# Homo sapiens POLR3K, DNA-directed RNA polymerase III subunit RPC10 [Q9Y2Y1]

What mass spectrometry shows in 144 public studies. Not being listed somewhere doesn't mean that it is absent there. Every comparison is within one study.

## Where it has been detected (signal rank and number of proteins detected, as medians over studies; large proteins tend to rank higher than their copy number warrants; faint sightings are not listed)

iPSC-derived midbrain progenitor cells; rank 450 of 6700 (1 study)
VL-17A cells; rank 2000 of 6100 (1 study)
germinal vesicle oocytes; rank 2200 of 6000 (1 study)
22Rv1 cells; rank 2300 of 6000 (3 studies, 1400 to 4400)
trophectoderm-like cells; rank 3300 of 8600 (1 study)
colon organoids; rank 3000 of 6800 (1 study)
OPM-2 cells; rank 3300 of 8100 (1 study)
Flp-In 293 cells; rank 3300 of 7700 (1 study)
LP-1 cells; rank 3600 of 8100 (1 study)
KMS-34 cells; rank 2700 of 4700 (1 study)
breast tumor; rank 2700 of 4600 (1 study)
A2780 cells; rank 3400 of 7300 (1 study)
MCF-7 cells; rank 3500 of 7400 (5 studies, 2600 to 5100)
NT2-D1 cells; rank 2900 of 5000 (1 study)
AML cells; rank 3300 of 6600 (1 study)
MEG-01 cells; rank 3600 of 7400 (1 study)
QBI-293 cells; rank 3600 of 7000 (1 study)
HEK293 cells; rank 3700 of 7200 (17 studies, middle half 2500 to 4400)
SUM159PT cells; rank 3600 of 6800 (2 studies, 2200 to 5000)
melanoma cells; rank 3800 of 7400 (1 study)
prostate cancer cells; rank 4400 of 9600 (1 study)
THP-1 cells; rank 3600 of 6400 (1 study)
HEK293T cells; rank 3900 of 7400 (11 studies, middle half 3000 to 4500)
SK-N-BE(2) cells; rank 4000 of 7600 (1 study)
A375 cells; rank 4100 of 8000 (3 studies, 3300 to 4100)
LM2 cells; rank 4100 of 7400 (1 study)
MV4-11 cells; rank 4200 of 7400 (3 studies, 4000 to 6500)
HAP1 cells; rank 4200 of 7400 (6 studies, 3500 to 6200)
SW620 cells; rank 4200 of 7200 (1 study)
medulloblastoma; rank 4500 of 8200 (1 study)
medulloblastoma tumor; rank 4600 of 8300 (1 study)
MD55A3 cells; rank 4400 of 7700 (1 study)
PANC-1 cells; rank 4500 of 7800 (1 study)
HepG2 cells; rank 4700 of 8200 (6 studies, 3400 to 6600)
MM.1S cells; rank 4300 of 6900 (2 studies, 4100 to 4500)
MFM223 and MDA-MB-231 cells; rank 4300 of 6900 (1 study)
PC-3 cells; rank 4800 of 8300 (2 studies, 3600 to 6000)
LNCaP cells; rank 4700 of 7700 (2 studies, 4000 to 5300)
SH-SY5Y cells; rank 5100 of 9400 (5 studies, 2300 to 6500)
H460 cells; rank 4300 of 6500 (1 study)
A549 cells; rank 4800 of 8000 (3 studies, 4600 to 6600)
skin tumor; rank 4400 of 6500 (1 study)
induced pluripotent stem cells; rank 4800 of 7900 (6 studies, 3000 to 5800)
embryonic stem cells; rank 5000 of 8100 (2 studies, 3900 to 6000)
SW480 cells; rank 4600 of 6900 (1 study)
Jurkat cells; rank 4900 of 7500 (3 studies, 4300 to 5800)
K562 cells; rank 4900 of 7600 (6 studies, 1700 to 5700)
Merkel cell carcinoma xenograft tumor (Homo sapiens with Mus musculus); rank 5900 of 11000 (1 study)
HEK293 Flp-In cells; rank 5300 of 8400 (1 study)
HCT116 cells; rank 4800 of 7100 (2 studies, 4000 to 5600)
MCF10A cells; rank 5300 of 8300 (2 studies, 4100 to 6400)
BE(2)-C cells; rank 5100 of 7400 (1 study)
T-REx-293 cells; rank 5700 of 8900 (1 study)
mobilized peripheral blood CD34+ cells; rank 5500 of 8300 (1 study)
MDA-MB-231 cells; rank 5800 of 9300 (2 studies, 5600 to 6000)
PSN1 cells; rank 5700 of 8900 (1 study)
HT-29 cells; rank 5500 of 8300 (2 studies, 5000 to 6000)
SW1463 cells; rank 5800 of 8600 (1 study)
JJN-3 cells; rank 5800 of 8400 (1 study)
iPSC-derived dopaminergic neurons; rank 6000 of 8800 (1 study)
lymphoma cell lines; rank 6100 of 9100 (1 study)
iPSC-derived cardiomyocytes; rank 6800 of 11000 (1 study)

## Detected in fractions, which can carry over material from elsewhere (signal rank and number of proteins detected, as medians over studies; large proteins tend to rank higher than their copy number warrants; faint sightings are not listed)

engineered vascular tissue, ECM-enriched extract (guanidine); rank 1300 of 7800 (1 study)

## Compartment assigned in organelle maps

nucleus; NCI-H1975 cells, NCI-H2009 cells, NCI-H727 cells
high-density nucleosol, including ribosome; U251 cells
cytosol (UniProt gives nucleus); HEK293 cells

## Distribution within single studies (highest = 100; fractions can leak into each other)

haematopoietic and lymphoid cancer cell lines 100, prostate cancer cell lines 80, autonomic ganglia cancer cell lines 61, esophagus cancer cell lines 57, down to pleura cancer cell lines 28

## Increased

gemcitabine (20 nM, 24 h) vs untreated [human A375 melanoma cells]: 1.5-fold (n=3)
EBV infection (2 days) vs uninfected [primary B cells isolated from human peripheral blood and cultured]: 1.5-fold (n=3)
MG132 vs DMSO in complete medium [human HEK293T cells]: 1.9-fold (n=4)
MG132 (from 2 h after infection) vs no MG132, in vaccinia virus infection at 12 h [human HFFF-TERT fibroblasts]: 1.3-fold (n=3)
iPSC 201B7 vs parental dermal fibroblasts [human induced pluripotent stem cells 201B7 vs human dermal fibroblasts HDF1388 in culture]: 5.5-fold (n=3)
LNCaP prostate cancer cells vs benign RWPE-1 cells, both in MEM [human LNCaP prostate cancer cells vs human RWPE-1 benign prostate epithelial cells]: 1.8-fold (n=3)

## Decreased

riboflavin-deficient vs 1 µM riboflavin medium, 144 h [human A375 melanoma cells]: 1.6-fold (n=5)
embryoid body differentiation vs undifferentiated stem cells [embryoid bodies differentiated from human HS980 embryonic stem cells vs human HS980 embryonic stem cells]: 1.6-fold (n=3)
COX6B1 knockout vs wild type [human HEK293 cells]: 2.8-fold (n=3)
ATP5F1B knockout vs wild type [human HEK293 cells]: 1.6-fold (n=3)
chronic heat stress 39 °C for 4 days vs 37 °C, wild type [human HEK293T cells]: 1.7-fold (n=3)
chronic heat stress 39 °C for 4 days vs 37 °C, Hsp90α knockout [human HEK293T cells]: 1.5-fold (n=3)
chronic heat stress 39 °C for 4 days vs 37 °C, Hsp90β knockout [human HEK293T cells]: 1.5-fold (n=3)
14 days on 2D polystyrene vs day 0 [CD34-positive hematopoietic stem cells from mobilized peripheral blood of healthy donors, expanded in vitro]: 1.9-fold (n=4)
14 days on 3D PDMS scaffolds vs day 0 [CD34-positive hematopoietic stem cells from mobilized peripheral blood of healthy donors, expanded in vitro]: 1.7-fold (n=4)
Torin2 (24 h) vs DMSO [human HMC3 microglial cells]: 2.1-fold (n=3)
RSL3 vs vehicle (DMSO) [human HT-1080 fibrosarcoma cells]: 1.4-fold (n=3)
serum starvation (0.01% FBS, 1 day) vs complete medium [proliferative early-passage human IMR90 lung fibroblasts]: 2.1-fold (n=3)
induced hepatocytes vs iPSCs, both control [induced hepatocytes differentiated from human iPSCs in culture vs human induced pluripotent stem cells]: quantified only in iPSC control (n=5)
Ngn2-induced neurons (18 days) vs hiPSCs [human hiPSC-derived Ngn2-induced neurons vs human hiPSCs]: 15-fold (n=2)
day 6 vs day 0 of neuronal differentiation [H9 human embryonic stem cells differentiating into induced neurons by NGN2 induction]: 1.3-fold (n=2)
day 7 of neuronal induction vs undifferentiated iPSCs [human iPSC-derived cells carrying doxycycline-inducible NGN2, cultured feeder-free]: 2.6-fold (n=3)
day 14 of neuronal induction vs undifferentiated iPSCs [human iPSC-derived cells carrying doxycycline-inducible NGN2, cultured feeder-free]: 2.3-fold (n=3)
day 60 vs day 5 of maturation, cTnC D65A mutant [human iPSC-derived cardiomyocytes]: quantified only in D65A day 5 (n=3)
day 4 of differentiation vs day 0 iPSCs [human Ff-I01 iPSCs differentiated into hepatocyte-like cells in 2D culture]: 1.7-fold (n=2)
day 13 of differentiation vs day 0 iPSCs [human Ff-I01 iPSCs differentiated into hepatocyte-like cells in 2D culture]: 1.6-fold (n=3)
day 21 of differentiation vs day 0 iPSCs [human Ff-I01 iPSCs differentiated into hepatocyte-like cells in 2D culture]: 1.9-fold (n=3)
compound T (48 h) vs DMSO [human LNCaP cells]: 1.7-fold (n=3)
day 15 of differentiation vs day 0, wild type [human LUHMES cells differentiated towards neurons in culture]: quantified only in WT day 0 (n=3)
long-term estrogen deprivation vs parental regular medium [human MCF7 breast cancer cells]: 1.8-fold (n=3)
radioresistant vs parental (radiosensitive) [human MDA-MB-231 triple-negative breast cancer cells]: 2-fold (n=3)
E14 (1 µM, 18 h) vs DMSO [human MM.1S multiple myeloma cells]: 1.6-fold (n=4)
RMC-7977 (168 h) vs DMSO [human PANC-1 pancreatic cancer cells]: 1.6-fold (n=3)
5 uM brequinar (7 days) vs DMSO [human PaTu-8902 pancreatic cancer cells]: 1.4-fold (n=3)
5 uM brequinar (24 h) vs DMSO [human PaTu-8988T pancreatic cancer cells]: 1.3-fold (n=3)
retinoic acid in 10% FBS for 6 days vs undifferentiated [human SH-SY5Y neuroblastoma cells]: 1.9-fold (n=3)
retinoic acid then retinoic acid plus TPA in 10% FBS for 6 days vs undifferentiated [human SH-SY5Y neuroblastoma cells]: 1.6-fold (n=3)
retinoic acid in 3% FBS for 6 days vs undifferentiated [human SH-SY5Y neuroblastoma cells]: 1.9-fold (n=3)
retinoic acid then retinoic acid plus TPA in 3% FBS for 6 days vs undifferentiated [human SH-SY5Y neuroblastoma cells]: 1.7-fold (n=3)
differentiation for 10 days vs undifferentiated, wild type [human SH-SY5Y neuroblastoma cells]: 1.5-fold (n=3)
hypoxia vs normoxia, both at pH 6.4 [human SW1222 colorectal cancer cells]: 2.7-fold (n=3)
acidic pH 6.4 vs pH 7.4, both in hypoxia [human SW1222 colorectal cancer cells]: 1.9-fold (n=3)
temozolomide for 6 days vs untreated [human U251 glioblastoma cells under continuous temozolomide treatment]: 1.8-fold (n=5)
temozolomide for 10 days vs untreated [human U251 glioblastoma cells under continuous temozolomide treatment]: 1.9-fold (n=5)
H2O2 (20 min) vs untreated [chromatin fraction of human U2OS cells]: 1.9-fold (n=4)
H2O2 (60 min) vs untreated [chromatin fraction of human U2OS cells]: 5.1-fold (n=4)

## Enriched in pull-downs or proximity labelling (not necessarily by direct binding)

UXT BioID vs EGFP BioID, with FBS [streptavidin pull-downs of BioID-labelled proteins from human Flp-In T-REx 293 cells]: quantified only in UXT FBS (n=3)
FLAG-POLR3B wild type pull-down vs empty FLAG vector, both with riluzole [anti-FLAG pull-downs from human HEK293 cells transfected with FLAG-tagged constructs]: quantified only in WT riluzole (n=3)
FLAG-POLR3B R103H pull-down vs empty FLAG vector, both with riluzole [anti-FLAG pull-downs from human HEK293 cells transfected with FLAG-tagged constructs]: quantified only in R103H riluzole (n=3)
nucleosome pull-down vs empty beads [streptavidin-bead pull-downs from human HEK293T cell lysate]: quantified only in nucleosome (n=3)
chromatosome (unmodified H1.2) pull-down vs empty beads [streptavidin-bead pull-downs from human HEK293T cell lysate]: quantified only in chromatosome unmodified (n=3)
double-stranded DNA oligomer 033 pull-down vs beads only [lysates of interferon-treated, differentiated HBV-replicating HepG2H1.3 cells, pulled down with streptavidin beads]: quantified only in dsDNA 033 (n=4)
anti-BCOR pull-down vs rabbit IgG, DMSO-treated cells [RIME pull-downs from human OCI-Ly7 lymphoma cells]: quantified only in BCOR DMSO (n=4)
double-stranded ISD vs single-stranded ISD DNA [nucleic acid affinity pull-downs from lysates of human THP-1 cells]: 4.7-fold (n=3)

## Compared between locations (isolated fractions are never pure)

hiPS cells vs HEK293 cells, both carrying inducible KRAB-dCas9 [Homo sapiens]: 5.4-fold lower (n=3)